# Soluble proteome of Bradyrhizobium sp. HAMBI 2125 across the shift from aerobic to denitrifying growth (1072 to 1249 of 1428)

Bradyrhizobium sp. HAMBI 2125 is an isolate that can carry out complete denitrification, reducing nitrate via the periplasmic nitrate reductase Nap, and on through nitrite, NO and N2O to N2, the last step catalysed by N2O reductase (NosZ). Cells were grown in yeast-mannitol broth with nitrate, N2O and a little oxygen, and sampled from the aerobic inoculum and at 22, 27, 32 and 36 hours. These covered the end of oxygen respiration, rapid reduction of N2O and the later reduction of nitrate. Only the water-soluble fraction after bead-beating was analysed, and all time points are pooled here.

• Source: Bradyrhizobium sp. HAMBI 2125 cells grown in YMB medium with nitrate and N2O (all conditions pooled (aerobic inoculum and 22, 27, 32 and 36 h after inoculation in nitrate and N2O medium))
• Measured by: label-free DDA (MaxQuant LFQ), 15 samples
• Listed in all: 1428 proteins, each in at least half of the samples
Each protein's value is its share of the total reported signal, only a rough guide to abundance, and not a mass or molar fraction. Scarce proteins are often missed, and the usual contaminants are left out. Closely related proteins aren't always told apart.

• CBS domain-containing protein (GA0061098_1013108) [49 ppm]
• Muconate cycloisomerase (GA0061098_100313) [49 ppm]
• Imidazolonepropionase (GA0061098_1007323) [49 ppm]
• Response regulator receiver and ANTAR domain protein (GA0061098_1015150) [48 ppm]
• Cell division topological specificity factor (minE) [48 ppm]
• Glycine/sarcosine/betaine reductase selenoprotein B (GRDB) (GA0061098_101112) [48 ppm]
• Cytochrome c oxidase accessory protein FixG (GA0061098_102441) [48 ppm, seen in 11 of 15]
• Lytic murein transglycosylase (GA0061098_1003426) [48 ppm, seen in 13 of 15]
• NADH-quinone oxidoreductase subunit N (nuoN) [48 ppm, seen in 14 of 15]
• Succinoglycan biosynthesis transport protein ExoP (GA0061098_1004169) [48 ppm]
• 3-oxoacyl-[acyl-carrier protein] reductase (GA0061098_1003272) [48 ppm]
• Negative transcriptional regulator, PaiB family (GA0061098_1006234) [48 ppm]
• Uncharacterized protein (GA0061098_101581) [47 ppm, seen in 11 of 15]
• Regulator of CtrA degradation (GA0061098_1003433) [47 ppm, seen in 14 of 15]
• NAD(P)-dependent dehydrogenase, short-chain alcohol dehydrogenase family (GA0061098_1009221) [47 ppm]
• C4-dicarboxylate transport protein (dctA) [47 ppm]
• Methionine synthase (GA0061098_1003344) [47 ppm]
• 3-methylcrotonyl-CoA carboxylase beta subunit (GA0061098_1006129) [47 ppm]
• Catecholate siderophore receptor (GA0061098_1002150) [47 ppm]
• Response regulator receiver protein (GA0061098_10843) [47 ppm]
• DUF2470 domain-containing protein (GA0061098_1010118) [47 ppm]
• Phosphoglucomutase (GA0061098_1004145) [47 ppm]
• Uncharacterized conserved protein YecE, DUF72 family (GA0061098_102776) [47 ppm]
• AsmA protein (GA0061098_1005125) [47 ppm]
• Methyl-accepting chemotaxis sensory transducer with Cache sensor (GA0061098_1006265) [46 ppm]
• Malonyl-CoA decarboxylase (GA0061098_103347) [46 ppm]
• DNA-binding protein (GA0061098_1007182) [46 ppm, seen in 14 of 15]
• Ribosomal silencing factor RsfS (rsfS) [46 ppm, seen in 13 of 15]
• Putative pyruvate, phosphate dikinase regulatory protein (GA0061098_102163) [46 ppm]
• cAMP-binding domain of CRP or a regulatory subunit of cAMP-dependent protein kinases (GA0061098_1002479) [46 ppm, seen in 9 of 15]
• UPF0114 protein GA0061098_100220 (GA0061098_100220) [45 ppm, seen in 12 of 15]
• Formyl-CoA transferase (GA0061098_100853) [45 ppm]
• Sensor histidine kinase inhibitor, KipI family (GA0061098_1015157) [45 ppm]
• Peroxiredoxin Q/BCP (GA0061098_1006267) [45 ppm, seen in 14 of 15]
• 2,4-dienoyl-CoA reductase (GA0061098_10101) [45 ppm]
• Rhodanese-related sulfurtransferase (GA0061098_100251) [45 ppm, seen in 13 of 15]
• Enoyl-CoA hydratase (GA0061098_1002211) [45 ppm, seen in 13 of 15]
• NAD-dependent formate dehydrogenase flavoprotein subunit (GA0061098_1004267) [44 ppm, seen in 14 of 15]
• Uncharacterized protein (GA0061098_1002530) [44 ppm, seen in 13 of 15]
• RNA polymerase sigma-54 factor (GA0061098_1013180) [44 ppm, seen in 14 of 15]
• 1,4-alpha-glucan branching enzyme GlgB (glgB) [44 ppm]
• 16S rRNA (Cytosine967-C5)-methyltransferase (GA0061098_1002233) [44 ppm]
• Nitric oxide reductase NorD protein (GA0061098_1001429) [44 ppm, seen in 11 of 15]
• NAD(P)-dependent dehydrogenase, short-chain alcohol dehydrogenase family (GA0061098_1006210) [44 ppm]
• FAD/FMN-containing dehydrogenase (GA0061098_100382) [44 ppm]
• Uncharacterized protein (GA0061098_103022) [44 ppm, seen in 11 of 15]
• Uncharacterized conserved protein YndB, AHSA1/START domain (GA0061098_1001491) [44 ppm, seen in 12 of 15]
• Putative spermidine/putrescine transport system substrate-binding protein (GA0061098_1012235) [44 ppm]
• Dihydroorotase (GA0061098_100892) [44 ppm, seen in 14 of 15]
• Anaphase-promoting complex subunit 4 WD40 domain-containing protein (GA0061098_103848) [44 ppm, seen in 13 of 15]
• Acetyl-CoA synthetase (GA0061098_1002213) [43 ppm]
• Ribosomal protein L11 methyltransferase (prmA) [43 ppm]
• Nitric oxide reductase, NorC subunit apoprotein (GA0061098_1001432) [43 ppm, seen in 10 of 15]
• Fumarate hydratase class II (fumC) [43 ppm]
• Branched-chain amino acid aminotransferase (GA0061098_102912) [43 ppm]
• Amino acid/amide ABC transporter substrate-binding protein, HAAT family (GA0061098_1013237) [43 ppm]
• DUF1993 domain-containing protein (GA0061098_1015167) [43 ppm, seen in 11 of 15]
• Uncharacterized conserved protein, DUF934 family (GA0061098_1003408) [43 ppm]
• Monosaccharide ABC transporter substrate-binding protein, CUT2 family (GA0061098_1004302) [43 ppm]
• Hydroxymethylbilane synthase (GA0061098_1004137) [43 ppm, seen in 13 of 15]
• Sulfate adenylyltransferase subunit 2 (GA0061098_1003404) [42 ppm]
• 6,7-dimethyl-8-ribityllumazine synthase (ribH) [42 ppm, seen in 11 of 15]
• Cytidylate kinase (cmk) [42 ppm]
• Chemotaxis protein MotB (GA0061098_1003438) [42 ppm]
• Carbon-monoxide dehydrogenase small subunit (GA0061098_103517) [42 ppm, seen in 12 of 15]
• NitT/TauT family transport system ATP-binding protein (GA0061098_1015151) [42 ppm]
• Amino acid/amide ABC transporter substrate-binding protein, HAAT family (GA0061098_10302) [42 ppm, seen in 12 of 15]
• ATP-binding cassette, subfamily B (GA0061098_100983) [42 ppm, seen in 14 of 15]
• Flagellar motor switch protein FliN (GA0061098_1011161) [42 ppm, seen in 14 of 15]
• Amino acid/amide ABC transporter substrate-binding protein, HAAT family (GA0061098_1009116) [42 ppm]
• Uncharacterized conserved protein (GA0061098_1007319) [42 ppm]
• ATP-dependent DNA helicase RecQ (GA0061098_10292) [41 ppm]
• 4-hydroxythreonine-4-phosphate dehydrogenase (pdxA) [41 ppm]
• Heat shock protein HspQ (GA0061098_1015137) [41 ppm, seen in 13 of 15]
• Ergothioneine biosynthesis protein EgtB (GA0061098_10273) [41 ppm, seen in 10 of 15]
• Acyl-CoA dehydrogenase (GA0061098_100835) [40 ppm]
• Acyl-CoA dehydrogenase (GA0061098_101733) [40 ppm]
• Tripartite-type tricarboxylate transporter, receptor component TctC (GA0061098_1002497) [40 ppm]
• TRAP transporter, DctM subunit (GA0061098_10023) [40 ppm]
• Hpt domain-containing protein (GA0061098_10081) [40 ppm, seen in 14 of 15]
• Xanthine dehydrogenase, molybdenum binding subunit apoprotein (GA0061098_103518) [40 ppm]
• Uncharacterized protein, contains caspase domain (GA0061098_102587) [40 ppm]
• 3,4-dihydroxy-2-butanone 4-phosphate synthase /GTP cyclohydrolase II (GA0061098_100827) [40 ppm, seen in 14 of 15]
• GSDH domain-containing protein (GA0061098_1012159) [40 ppm]
• NAD(P)-dependent dehydrogenase, short-chain alcohol dehydrogenase family (GA0061098_1007289) [40 ppm]
• Glyoxylase, beta-lactamase superfamily II (GA0061098_103526) [39 ppm]
• SnoaL-like domain-containing protein (GA0061098_103825) [39 ppm]
• Lipoyl synthase (lipA) [39 ppm]
• Biotin-dependent carboxylase uncharacterized domain-containing protein (GA0061098_1015156) [39 ppm, seen in 12 of 15]
• 3-methylcrotonyl-CoA carboxylase alpha subunit (GA0061098_1006128) [39 ppm]
• 2-keto-3-deoxygluconate kinase (GA0061098_1002167) [39 ppm]
• NAD(P)-dependent dehydrogenase, short-chain alcohol dehydrogenase family (GA0061098_1011217) [39 ppm]
• Acetyl-CoA C-acetyltransferase (GA0061098_1007183) [38 ppm, seen in 14 of 15]
• Uncharacterized protein (GA0061098_1011160) [38 ppm, seen in 14 of 15]
• Uncharacterized protein (GA0061098_1003177) [38 ppm, seen in 11 of 15]
• Flagellar export protein FliJ (GA0061098_1004372) [38 ppm, seen in 12 of 15]
• Cupin_3 domain-containing protein (GA0061098_1003215) [38 ppm, seen in 13 of 15]
• Uncharacterized membrane protein (GA0061098_1015128) [37 ppm, seen in 14 of 15]
• Outer membrane immunogenic protein (GA0061098_101555) [37 ppm, seen in 10 of 15]
• Peptidoglycan/xylan/chitin deacetylase, PgdA/CDA1 family (GA0061098_1019163) [37 ppm, seen in 13 of 15]
• Glycine oxidase (GA0061098_103010) [37 ppm]
• Lipoprotein-releasing system ATP-binding protein LolD (lolD) [37 ppm, seen in 14 of 15]
• Glutathione S-transferase (GA0061098_1003293) [37 ppm]
• Response regulator receiver protein (GA0061098_104721) [37 ppm, seen in 14 of 15]
• Isovaleryl-CoA dehydrogenase (GA0061098_1006130) [37 ppm, seen in 12 of 15]
• LemA protein (GA0061098_100446) [37 ppm, seen in 13 of 15]
• Ribulose-5-phosphate 4-epimerase/Fuculose-1-phosphate aldolase (GA0061098_1001592) [37 ppm]
• Indolepyruvate ferredoxin oxidoreductase (GA0061098_1007186) [37 ppm]
• Allantoate deiminase (GA0061098_102364) [36 ppm]
• Coproporphyrinogen-III oxidase (GA0061098_103641) [36 ppm, seen in 9 of 15]
• Two component transcriptional regulator, LuxR family (GA0061098_1010158) [36 ppm]
• UDP-N-acetylmuramoyl-tripeptide--D-alanyl-D-alanine ligase (GA0061098_1012197) [36 ppm]
• Citrate lyase subunit beta / citryl-CoA lyase (GA0061098_101995) [35 ppm, seen in 13 of 15]
• Transglycosylase SLT domain-containing protein (GA0061098_1002109) [35 ppm, seen in 13 of 15]
• Helix-turn-helix (GA0061098_102462) [35 ppm]
• Squalene synthase HpnC (GA0061098_1001657) [35 ppm, seen in 13 of 15]
• EthD domain-containing protein (GA0061098_1003136) [35 ppm, seen in 9 of 15]
• ABC transporter substrate-binding protein (GA0061098_1008316) [35 ppm, seen in 12 of 15]
• GCV_T domain-containing protein (GA0061098_104821) [34 ppm, seen in 12 of 15]
• Amino acid/amide ABC transporter substrate-binding protein, HAAT family (GA0061098_1003378) [34 ppm, seen in 11 of 15]
• 4-hydroxy-tetrahydrodipicolinate synthase (GA0061098_100865) [34 ppm, seen in 13 of 15]
• Predicted PurR-regulated permease PerM (GA0061098_101590) [34 ppm, seen in 12 of 15]
• Diaminopimelate epimerase (dapF) [34 ppm, seen in 13 of 15]
• Outer membrane protein, cobalt-zinc-cadmium efflux system (GA0061098_1020115) [34 ppm]
• Carbohydrate ABC transporter membrane protein 2, CUT1 family (GA0061098_1002165) [34 ppm, seen in 12 of 15]
• Pirin (GA0061098_101389) [34 ppm]
• NADPH-dependent 7-cyano-7-deazaguanine reductase (queF) [34 ppm, seen in 13 of 15]
• 2-aminoadipate transaminase (GA0061098_1018121) [33 ppm, seen in 13 of 15]
• Polyhydroxyalkanoate synthase (GA0061098_1006231) [33 ppm, seen in 13 of 15]
• NAD(P)-dependent dehydrogenase, short-chain alcohol dehydrogenase family (GA0061098_1007122) [33 ppm, seen in 10 of 15]
• Protein-S-isoprenylcysteine O-methyltransferase Ste14 (GA0061098_1012157) [33 ppm]
• Nif-specific regulatory protein (GA0061098_103923) [33 ppm, seen in 12 of 15]
• sn-glycerol 3-phosphate transport system substrate-binding protein (GA0061098_100174) [33 ppm, seen in 11 of 15]
• Aspartyl/glutamyl-tRNA(Asn/Gln) amidotransferase subunit A (GA0061098_1003239) [33 ppm, seen in 13 of 15]
• Pyruvate dehydrogenase (Quinone) (GA0061098_100878) [33 ppm]
• Phosphoribosyl-ATP pyrophosphatase (hisE) [33 ppm, seen in 13 of 15]
• Peroxiredoxin (GA0061098_105017) [33 ppm]
• 3-oxoacyl-[acyl-carrier protein] reductase (GA0061098_1001197) [32 ppm, seen in 12 of 15]
• Purine-binding chemotaxis protein CheW (GA0061098_1004242) [32 ppm, seen in 11 of 15]
• Isoquinoline 1-oxidoreductase, beta subunit (GA0061098_10249) [31 ppm, seen in 13 of 15]
• Gamma-glutamyltransferase 1 Threonine peptidase. MEROPS family T03 (GA0061098_1004342) [31 ppm, seen in 14 of 15]
• Two component transcriptional regulator, winged helix family (GA0061098_1001526) [31 ppm, seen in 13 of 15]
• Thiazole synthase (thiG) [30 ppm, seen in 13 of 15]
• Penicillin-binding protein 1A (GA0061098_1006274) [30 ppm, seen in 14 of 15]
• Ketosteroid isomerase-related protein (GA0061098_1008166) [30 ppm, seen in 13 of 15]
• PQQ-dependent dehydrogenase, methanol/ethanol family (GA0061098_10378) [30 ppm, seen in 11 of 15]
• PAS domain S-box-containing protein (GA0061098_1018148) [30 ppm, seen in 13 of 15]
• NAD(P)-dependent dehydrogenase, short-chain alcohol dehydrogenase family (GA0061098_100314) [30 ppm]
• Secondary thiamine-phosphate synthase enzyme (GA0061098_1010169) [30 ppm]
• Cysteine--tRNA ligase (cysS) [30 ppm, seen in 11 of 15]
• Ring-1,2-phenylacetyl-CoA epoxidase subunit PaaE (GA0061098_1001759) [30 ppm]
• Glyoxylase, beta-lactamase superfamily II (GA0061098_103531) [30 ppm, seen in 10 of 15]
• Phosphoribosylglycinamide formyltransferase (purN) [30 ppm, seen in 10 of 15]
• ATP-binding cassette, subfamily B (GA0061098_1012212) [30 ppm]
• Heterodimeric methylmalonyl-CoA mutase large subunit (GA0061098_1001604) [30 ppm, seen in 14 of 15]
• Purine-binding chemotaxis protein CheW (GA0061098_105522) [30 ppm, seen in 11 of 15]
• L-alanine-DL-glutamate epimerase (GA0061098_1007106) [29 ppm]
• Purine-binding chemotaxis protein CheW (GA0061098_1004240) [29 ppm, seen in 14 of 15]
• 16S rRNA (Cytosine967-C5)-methyltransferase (GA0061098_1021117) [29 ppm]
• Amino acid/amide ABC transporter membrane protein 1, HAAT family (GA0061098_1001730) [29 ppm, seen in 11 of 15]
• Polysaccharide pyruvyl transferase family protein WcaK (GA0061098_1004161) [29 ppm, seen in 10 of 15]
• O-antigen biosynthesis protein WbqV (GA0061098_100976) [28 ppm, seen in 14 of 15]
• Cysteine-rich secretory protein family protein (GA0061098_1003414) [28 ppm, seen in 14 of 15]
• DNA-binding protein HU-beta (GA0061098_1020120) [28 ppm, seen in 14 of 15]
• Putative proteasome-type protease (GA0061098_103210) [28 ppm, seen in 12 of 15]
• Glutaconate CoA-transferase subunit B (GA0061098_1002189) [27 ppm, seen in 14 of 15]
• NADP-dependent 3-hydroxy acid dehydrogenase YdfG (GA0061098_1003256) [27 ppm, seen in 14 of 15]
• Transcriptional regulator, TetR family (GA0061098_102728) [27 ppm, seen in 12 of 15]
• PKS_ER domain-containing protein (GA0061098_101071) [27 ppm, seen in 14 of 15]
• DUF7662 domain-containing protein (GA0061098_1003429) [27 ppm, seen in 11 of 15]
• DNA repair protein RecN (GA0061098_1012183) [27 ppm, seen in 14 of 15]
• Glutathione S-transferase (GA0061098_1006157) [27 ppm, seen in 14 of 15]
• NADH-quinone oxidoreductase subunit H (nuoH) [26 ppm, seen in 14 of 15]
• Hypothetical chaperone protein (GA0061098_1001492) [26 ppm]
• FeS assembly SUF system protein (GA0061098_1006251) [26 ppm, seen in 14 of 15]
• Protoporphyrinogen oxidase (GA0061098_1007253) [26 ppm, seen in 14 of 15]
• Polysaccharide export outer membrane protein (GA0061098_101367) [26 ppm, seen in 12 of 15]
• Benzoyl-CoA oxygenase, component B (GA0061098_102678) [26 ppm, seen in 13 of 15]